**Ceramides and glycosphingolipids in human cord-blood Th17 cells given a scrambled control siRNA**

CD4+ T cells from human umbilical cord blood were activated with anti-CD3 and anti-CD28 antibodies in serum-free medium. They were driven toward the Th17 lineage with IL-6, IL-1β and TGF-β1 plus blocking antibodies against IL-4 and IFN-γ. These cells received a non-targeting scrambled siRNA, the control for knockdown of UGCG. UGCG encodes glucosylceramide synthase, which attaches glucose to ceramide in the first committed step of glycosphingolipid synthesis; a targeted assay measured ceramides, hexosylceramides and dihexosylceramides on the d18:1 sphingoid backbone.

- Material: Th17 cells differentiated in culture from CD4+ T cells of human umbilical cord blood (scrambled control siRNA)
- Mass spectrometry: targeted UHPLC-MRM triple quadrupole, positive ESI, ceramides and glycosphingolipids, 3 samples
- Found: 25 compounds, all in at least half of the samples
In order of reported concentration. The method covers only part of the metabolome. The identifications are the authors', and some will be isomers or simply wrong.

Hex2Cer 18:1;O2/16:0; HexCer 18:1;O2/16:0; HexCer 18:1;O2/24:0; HexCer 18:1;O2/24:1; Cer 18:1;O2/16:0; HexCer 18:1;O2/22:0; Cer 18:1;O2/24:0; Cer 18:1;O2/22:0; Cer 18:1;O2/24:1; Hex2Cer 18:1;O2/20:0; Cer 18:1;O2/18:1; HexCer 18:1;O2/20:0; Cer 18:1;O2/18:0; Hex2Cer 18:1;O2/14:0; Hex2Cer 18:1;O2/18:0; HexCer 18:1;O2/23:0; Cer 18:1;O2/20:0; HexCer 18:1;O2/18:0; Cer 18:1;O2/26:0; Cer 18:1;O2/14:0; Cer 18:1;O2/25:0; Cer 18:1;O2/26:1.
HexCer 18:1;O2/12:0; Hex2Cer 18:1;O2/12:0; Cer 18:1;O2/12:0.

The most abundant species carry either palmitate (16:0) or very-long chains (22:0–24:1). Palmitate recurs across the ceramide, hexosylceramide and dihexosylceramide classes, while the very-long chains appear as ceramides and hexosylceramides. Species with 12:0 or 14:0 chains, or with 25- and 26-carbon chains, are much less abundant. The method cannot separate glucosyl- from galactosylceramide, and the dihexosyl species are most likely lactosylceramides; only this targeted set of sphingolipids was measured, so the ranking says nothing about other lipid classes.